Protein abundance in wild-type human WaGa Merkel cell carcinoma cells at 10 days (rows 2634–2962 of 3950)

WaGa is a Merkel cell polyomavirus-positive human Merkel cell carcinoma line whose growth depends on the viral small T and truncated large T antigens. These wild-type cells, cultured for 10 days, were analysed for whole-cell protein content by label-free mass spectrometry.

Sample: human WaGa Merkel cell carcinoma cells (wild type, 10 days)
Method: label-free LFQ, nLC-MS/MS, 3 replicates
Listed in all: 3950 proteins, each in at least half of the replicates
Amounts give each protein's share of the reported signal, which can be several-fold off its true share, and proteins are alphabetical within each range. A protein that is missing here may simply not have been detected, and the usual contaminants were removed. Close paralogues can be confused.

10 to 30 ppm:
Very long-chain specific acyl-CoA dehydrogenase, mitochondrial (ACADVL)
Peroxisomal acyl-coenzyme A oxidase 1 (ACOX1)
Acylphosphatase-2 (ACYP2)
2-aminoethanethiol dioxygenase (ADO)
Arf-GAP with GTPase, ANK repeat and PH domain-containing protein 3 (AGAP3)
Protein argonaute-1 (AGO1)
Protein ELYS (AHCTF1)
A-kinase anchor protein 8 (AKAP8)
Proline-rich AKT1 substrate 1 (AKT1S1)
Mitochondrial 10-formyltetrahydrofolate dehydrogenase (ALDH1L2)
AMP deaminase 2 (AMPD2)
Ankyrin repeat and SAM domain-containing protein 1A (ANKS1A)
AP-1 complex subunit sigma-1A (AP1S1)
AP-3 complex subunit beta-2 (AP3B2)
Rho GTPase-activating protein 4 (ARHGAP4)
ADP-ribosylation factor-like protein 8B (ARL8B)
Activating signal cointegrator 1 complex subunit 1 (ASCC1)
Autophagy protein 5 (ATG5)
Calcium-transporting ATPase type 2C member 1 (ATP2C1)
Renin receptor (ATP6AP2)
Phospholipid-transporting ATPase IA (ATP8A1)
Phospholipid-transporting ATPase IB (ATP8A2)
BAG family molecular chaperone regulator 1 (BAG1)
BAR/IMD domain-containing adapter protein 2-like 1 (BAIAP2L1)
BRCA2 and CDKN1A-interacting protein (BCCIP)
Branched-chain alpha-ketoacid dehydrogenase kinase (BCKDK)
Apoptosis regulator Bcl-2 (BCL2)
Dual E2 ubiquitin-conjugating enzyme/E3 ubiquitin-protein ligase BIRC6 (BIRC6)
Flavin reductase (NADPH) (BLVRB)
Biorientation of chromosomes in cell division protein 1-like 1 (BOD1L1)
Lys-63-specific deubiquitinase BRCC36 (BRCC3)
UPF0696 protein C11orf68 (C11orf68)
Calretinin (CALB2)
Cullin-associated NEDD8-dissociated protein 2 (CAND2)
Calpain-7 (CAPN7)
F-actin-uncapping protein LRRC16A (CARMIL1)
Caspase-3 (CASP3)
Core-binding factor subunit beta (CBFB)
E3 SUMO-protein ligase CBX4 (CBX4)
Vacuolar fusion protein CCZ1 homolog (CCZ1/CCZ1B)
Pre-mRNA-processing factor 17 (CDC40)
Cyclin-dependent kinase 4 inhibitor C (CDKN2C)
Centromere protein V (CENPV)
Centrosomal protein of 97 kDa (CEP97)
Craniofacial development protein 1 (CFDP1)
Charged multivesicular body protein 3 (CHMP3)
Bis(monoacylglycero)phosphate synthase CLN5 (CLN5)
Calponin-3 (CNN3)
CCR4-NOT transcription complex subunit 2 (CNOT2)
Conserved oligomeric Golgi complex subunit 1 (COG1)
Conserved oligomeric Golgi complex subunit 4 (COG4)
Conserved oligomeric Golgi complex subunit 7 (COG7)
Coronin-1B (CORO1B)
Cysteine-rich protein 2 (CRIP2)
Cystatin-C (CST3)
Catenin alpha-2 (CTNNA2)
RNA polymerase-associated protein CTR9 homolog (CTR9)
CWF19-like protein 1 (CWF19L1)
mRNA-decapping enzyme 1A (DCP1A)
Dynactin subunit 3 (DCTN3)
Probable ATP-dependent RNA helicase DDX20 (DDX20)
Probable ATP-dependent RNA helicase DDX47 (DDX47)
Decreased expression in renal and prostate cancer protein (DERPC)
Dihydrofolate reductase (DHFR)
Deoxyhypusine synthase (DHPS)
Dehydrogenase/reductase SDR family member 4 (DHRS4)
Probable ATP-dependent RNA helicase DHX40 (DHX40)
Disks large homolog 1 (DLG1)
Disks large-associated protein 4 (DLGAP4)
ATP synthase subunit s, mitochondrial (DMAC2L)
DnaJ homolog subfamily B member 6 (DNAJB6)
DNA (cytosine-5)-methyltransferase 3A (DNMT3A)
5-hydroxymethyl-dUMP N-hydrolase (DNPH1)
A-type potassium channel modulatory protein DPP6 (DPP6)
Kinetochore-associated protein DSN1 homolog (DSN1)
D-aminoacyl-tRNA deacylase 1 (DTD1)
tRNA-dihydrouridine(47) synthase [NAD(P)(+)]-like (DUS3L)
Eukaryotic translation initiation factor 4 gamma 3 (EIF4G3)
EARP and GARP complex-interacting protein 1 (EIPR1)
Endosome/lysosome-associated apoptosis and autophagy regulator family member 2 (ELAPOR2)
ELMO domain-containing protein 2 (ELMOD2)
Elongator complex protein 3 (ELP3)
Ribosomal RNA small subunit methyltransferase NEP1 (EMG1)
E1A-binding protein p400 (EP400)
DNA repair endonuclease XPF (ERCC4)
Exocyst complex component 3 (EXOC3)
Exocyst complex component 6 (EXOC6)
Exocyst complex component 7 (EXOC7)
Exocyst complex component 8 (EXOC8)
Exosome complex component CSL4 (EXOSC1)
Constitutive coactivator of peroxisome proliferator-activated receptor gamma (FAM120B)
Four and a half LIM domains protein 2 (FHL2)
Peptidyl-prolyl cis-trans isomerase FKBP8 (FKBP8)
Forkhead box protein K1 (FOXK1)
pre-rRNA 2'-O-ribose RNA methyltransferase FTSJ3 (FTSJ3)
Alpha-(1,6)-fucosyltransferase (FUT8)
Gamma-aminobutyric acid receptor-associated protein-like 2 (GABARAPL2)
GA-binding protein alpha chain (GABPA)
Large ribosomal subunit protein mL64 (GADD45GIP1)
Guanidinoacetate N-methyltransferase (GAMT)
Grancalcin (GCA)
GRIP and coiled-coil domain-containing protein 1 (GCC1)
Glutamate--cysteine ligase catalytic subunit (GCLC)
ADP-ribosylation factor-binding protein GGA1 (GGA1)
Glucocorticoid modulatory element-binding protein 1 (GMEB1)
GEM-interacting protein (GMIP)
Mannose-1-phosphate guanylyltransferase regulatory subunit alpha (GMPPA)
GMP reductase 2 (GMPR2)
Glucosamine-6-phosphate deaminase 1 (GNPDA1)
Golgi SNAP receptor complex member 1 (GOSR1)
G-patch domain and KOW motifs-containing protein (GPKOW)
Transcription initiation factor IIB (GTF2B)
Histone H1.2 (H1-2)
Haloacid dehalogenase-like hydrolase domain-containing protein 3 (HDHD3)
E3 ubiquitin-protein ligase HECTD3 (HECTD3)
Probable E3 ubiquitin-protein ligase HERC4 (HERC4)
HIG1 domain family member 2A, mitochondrial (HIGD2A)
Protein Hikeshi (HIKESHI)
Putative heat shock protein HSP 90-beta 4 (HSP90AB4P)
Huntingtin (HTT)
Iron-sulfur cluster assembly factor IBA57, mitochondrial (IBA57)
Interferon-related developmental regulator 1 (IFRD1)
Intraflagellar transport protein 25 homolog (IFT25)
Integrator complex subunit 10 (INTS10)
Integrator complex subunit 5 (INTS5)
Integrator complex subunit 7 (INTS7)
Pre-mRNA-splicing factor ISY1 homolog (ISY1)
Inositol 1,4,5-trisphosphate-gated calcium channel ITPR3 (ITPR3)
Isovaleryl-CoA dehydrogenase, mitochondrial (IVD)
Bifunctional arginine demethylase and lysyl-hydroxylase JMJD6 (JMJD6)
BTB/POZ domain-containing protein KCTD15 (KCTD15)
3-ketodihydrosphingosine reductase (KDSR)
Kinesin-like protein KIF11 (KIF11)
Kinesin-like protein KIF13B (KIF13B)
Ragulator complex protein LAMTOR5 (LAMTOR5)
La-related protein 4 (LARP4)
La-related protein 4B (LARP4B)
LIM/homeobox protein Lhx3 (LHX3/LHX4)
VIP36-like protein (LMAN2L)
Endoplasmic reticulum junction formation protein lunapark (LNPK)
Lipolysis-stimulated lipoprotein receptor (LSR)
LYR motif-containing protein 2 (LYRM2)
m-AAA protease-interacting protein 1, mitochondrial (MAIP1)
Lysosomal alpha-mannosidase (MAN2B1)
Beta-mannosidase (MANBA)
Dual specificity mitogen-activated protein kinase kinase 4 (MAP2K4)
MAP/microtubule affinity-regulating kinase 3 (MARK3)
Malonyl-CoA-acyl carrier protein transacylase, mitochondrial (MCAT)
Multiple coagulation factor deficiency protein 2 (MCFD2)
Mini-chromosome maintenance complex-binding protein (MCMBP)
Methyl-CpG-binding protein 2 (MECP2)
Mediator of RNA polymerase II transcription subunit 14 (MED14)
N(6)-adenosine-methyltransferase catalytic subunit METTL3 (METTL3)
Multiple inositol polyphosphate phosphatase 1 (MINPP1)
Protein MIS12 homolog (MIS12)
M-phase phosphoprotein 8 (MPHOSPH8)
Metallophosphoesterase MPPED2 (MPPED2)
Large ribosomal subunit protein uL13m (MRPL13)
Large ribosomal subunit protein uL3m (MRPL3)
Large ribosomal subunit protein mL38 (MRPL38)
Large ribosomal subunit protein uL29m (MRPL47)
Large ribosomal subunit protein mL49 (MRPL49)
Large ribosomal subunit protein mL53 (MRPL53)
Small ribosomal subunit protein mS25 (MRPS25)
Small ribosomal subunit protein mS35 (MRPS35)
Ribosome-recycling factor, mitochondrial (MRRF)
Microtubule cross-linking factor 3 (MTCL3)
Mitochondrial fission regulator 1-like (MTFR1L)
Poly(A) RNA polymerase, mitochondrial (MTPAP)
NAD kinase 2, mitochondrial (NADK2)
Alpha-N-acetylgalactosaminidase (NAGA)
Nuclear cap-binding protein subunit 3 (NCBP3)
Nuclear receptor coactivator 7 (NCOA7)
NADH dehydrogenase [ubiquinone] 1 alpha subcomplex subunit 10, mitochondrial (NDUFA10)
NADH dehydrogenase [ubiquinone] 1 alpha subcomplex subunit 12 (NDUFA12)
NADH dehydrogenase [ubiquinone] 1 beta subcomplex subunit 11, mitochondrial (NDUFB11)
NADH dehydrogenase [ubiquinone] 1 beta subcomplex subunit 7 (NDUFB7)
Adaptin ear-binding coat-associated protein 1 (NECAP1)
Ribosome quality control complex subunit NEMF (NEMF)
NFU1 iron-sulfur cluster scaffold homolog, mitochondrial (NFU1)
60S ribosomal export protein NMD3 (NMD3)
NmrA-like family domain-containing protein 1 (NMRAL1)
Nucleolar complex protein 4 homolog (NOC4L)
Nuclear receptor 2C2-associated protein (NR2C2AP)
Nuclear receptor-binding protein (NRBP1)
Nuclear respiratory factor 1 (NRF1)
Cytosolic Fe-S cluster assembly factor NUBP2 (NUBP2)
NudC domain-containing protein 2 (NUDCD2)
Diphosphoinositol polyphosphate phosphohydrolase NUDT4B (NUDT4B/NUDT4/NUDT11/…)
ADP-ribose pyrophosphatase, mitochondrial (NUDT9)
FMR1-interacting protein NUFIP2 (NUFIP2)
Prolyl 3-hydroxylase OGFOD1 (OGFOD1)
Opioid growth factor receptor (OGFR)
Oxysterol-binding protein-related protein 9 (OSBPL9)
Osteoclast-stimulating factor 1 (OSTF1)
Inactive ubiquitin thioesterase OTULINL (OTULINL)
Phosducin-like protein 3 (PDCL3)
Peflin (PEF1)
Peroxisomal membrane protein 11B (PEX11B)
Prefoldin subunit 4 (PFDN4)
PHD finger protein 21A (PHF21A)
Phosphatidylinositol 5-phosphate 4-kinase type-2 beta (PIP4K2B)
Phosphatidylinositol 5-phosphate 4-kinase type-2 gamma (PIP4K2C)
Pirin (PIR)
Serine/threonine-protein kinase N2 (PKN2)
Pyridoxal phosphate homeostasis protein (PLPBP)
Calcium-independent phospholipase A2-gamma (PNPLA8)
Pyridoxine-5'-phosphate oxidase (PNPO)
DNA polymerase alpha catalytic subunit (POLA1)
DNA polymerase alpha subunit B (POLA2)
DNA polymerase delta subunit 3 (POLD3)
DNA polymerase epsilon catalytic subunit A (POLE)
DNA-directed RNA polymerase I subunit RPA34 (POLR1G)
DNA-directed RNA polymerase III subunit RPC1 (POLR3A)
Protein phosphatase inhibitor 2 family member B (PPP1R2B/PPP1R2)
Serine/threonine-protein phosphatase 2A 56 kDa regulatory subunit epsilon isoform (PPP2R5E)
Calcineurin subunit B type 1 (PPP3R1)
Proline-rich protein PRCC (PRCC)
DNA primase small subunit (PRIM1)
5'-AMP-activated protein kinase catalytic subunit alpha-1 (PRKAA1)
PSME3-interacting protein (PSME3IP1)
Proteasome assembly chaperone 2 (PSMG2)
Prostaglandin E synthase 2 (PTGES2)
Transcriptional activator protein Pur-alpha (PURA)
Queuine tRNA-ribosyltransferase catalytic subunit 1 (QTRT1)
Ras-related protein Rab-33A (RAB33A)
Ras-related protein Rab-3D (RAB3D)
Ral GTPase-activating protein subunit alpha-1 (RALGAPA1)
Rap1 GTPase-activating protein 1 (RAP1GAP)
Ras-related protein Rap-2b (RAP2B)
Ras GTPase-activating protein 1 (RASA1)
RasGAP-activating-like protein 1 (RASAL1)
Ribonucleoprotein PTB-binding 2 (RAVER2)
RNA binding protein fox-1 homolog 1 (RBFOX1)
RNA-binding protein 33 (RBM33)
RNA-binding protein 5 (RBM5)
REST corepressor 2 (RCOR2)
Rho family-interacting cell polarization regulator 2 (RIPOR2)
E3 ubiquitin-protein transferase RMND5A (RMND5A)
E3 ubiquitin-protein ligase RNF126 (RNF126)
E3 ubiquitin-protein ligase RNF167 (RNF167)
Reactive oxygen species modulator 1 (ROMO1)
Ribonuclease P protein subunit p40 (RPP40)
Regulatory-associated protein of mTOR (RPTOR)
Ribonucleoside-diphosphate reductase subunit M2 B (RRM2B)
Remodeling and spacing factor 1 (RSF1)
Arginine/serine-rich coiled-coil protein 2 (RSRC2)
RWD domain-containing protein 1 (RWDD1)
Protein SAAL1 (SAAL1)
Small COPII coat GTPase SAR1B (SAR1B)
Protein strawberry notch homolog 1 (SBNO1)
SR-related and CTD-associated factor 8 (SCAF8)
Sex comb on midleg-like protein 2 (SCML2)
Protein SCO1 homolog, mitochondrial (SCO1)
SCY1-like protein 2 (SCYL2)
Protein transport protein Sec24A (SEC24A)
Septin-5 (SEPTIN5)
Histone-lysine N-methyltransferase SETMAR (SETMAR)
Electrogenic aspartate/glutamate antiporter SLC25A13, mitochondrial (SLC25A13)
Zinc transporter 7 (SLC30A7)
Sodium-coupled neutral amino acid symporter 1 (SLC38A1)
Choline transporter-like protein 1 (SLC44A1)
Stromal membrane-associated protein 2 (SMAP2)
Sphingomyelin phosphodiesterase 4 (SMPD4)
Clathrin coat assembly protein AP180 (SNAP91)
Sorting nexin-15 (SNX15)
Sorting nexin-9 (SNX9)
Sortilin (SORT1)
Signal recognition particle 19 kDa protein (SRP19)
SRSF protein kinase 2 (SRPK2)
Stanniocalcin-2 (STC2)
Serine/threonine-protein kinase 17B (STK17B)
Serine/threonine-protein kinase 3 (STK3)
Syntaxin-12 (STX12)
Syntaxin-5 (STX5)
Syntaxin-6 (STX6)
Syntaxin-binding protein 3 (STXBP3)
SURP and G-patch domain-containing protein 1 (SUGP1)
ATP-dependent RNA helicase SUPV3L1, mitochondrial (SUPV3L1)
Small VCP/p97-interacting protein (SVIP)
Switch-associated protein 70 (SWAP70)
Nesprin-3 (SYNE3)
TBC1 domain family member 13 (TBC1D13)
Telomere length regulation protein TEL2 homolog (TELO2)
Teneurin-3 (TENM3)
Dimethyladenosine transferase 1, mitochondrial (TFB1M)
Mitochondrial import inner membrane translocase subunit Tim10 B (TIMM10B)
Mitochondrial import inner membrane translocase subunit Tim8 A (TIMM8A)
Transducin-like enhancer protein 3 (TLE3)
Transmembrane 9 superfamily member 1 (TM9SF1)
Transmembrane protein 192 (TMEM192)
DGAT1/2-independent enzyme synthesizing storage lipids (TMEM68)
Transmembrane protein 87B (TMEM87B)
182 kDa tankyrase-1-binding protein (TNKS1BP1)
TOM1-like protein 2 (TOM1L2)
Torsin-1A-interacting protein 2 (TOR1AIP2)
TOX high mobility group box family member 4 (TOX4)
Thyroid receptor-interacting protein 11 (TRIP11)
E3 ubiquitin-protein ligase TRIP12 (TRIP12)
tRNA (guanine(37)-N(1))-methyltransferase (TRMT5)
tRNA-splicing endonuclease subunit Sen34 (TSEN34)
Tetraspanin-14 (TSPAN14)
Testis-specific Y-encoded-like protein 5 (TSPYL5)
Tetratricopeptide repeat protein 1 (TTC1)
Thioredoxin domain-containing protein 9 (TXNDC9)
Ubiquitin-protein ligase E3C (UBE3C)
Ubiquitin-like protein 4A (UBL4A)
Ubiquitin-like protein 7 (UBL7)
UBX domain-containing protein 4 (UBXN4)
Uracil-DNA glycosylase (UNG)
Regulator of nonsense transcripts 2 (UPF2)
Ubiquitin carboxyl-terminal hydrolase 22 (USP22)
Deubiquitinating protein VCPIP1 (VCPIP1)
Vacuolar protein sorting-associated protein 16 homolog (VPS16)
Vacuolar protein sorting-associated protein 18 homolog (VPS18)
Vacuolar protein sorting-associated protein 33B (VPS33B)
VPS35 endosomal protein-sorting factor-like (VPS35L)
Vacuolar protein sorting-associated protein 4A (VPS4A)
Vacuolar protein sorting-associated protein 52 homolog (VPS52)
WD repeat-containing protein 36 (WDR36)
Xaa-Pro aminopeptidase 3 (XPNPEP3)
Protein YIPF4 (YIPF4)
Splicing factor YJU2 (YJU2)
Threonylcarbamoyl-AMP synthase (YRDC)
Zinc finger CCCH domain-containing protein 15 (ZC3H15)
Zinc finger C3HC-type protein 1 (ZC3HC1)
Zinc finger protein-like 1 (ZFPL1)
Zinc finger protein 787 (ZNF787)
Zinc finger ZZ-type and EF-hand domain-containing protein 1 (ZZEF1)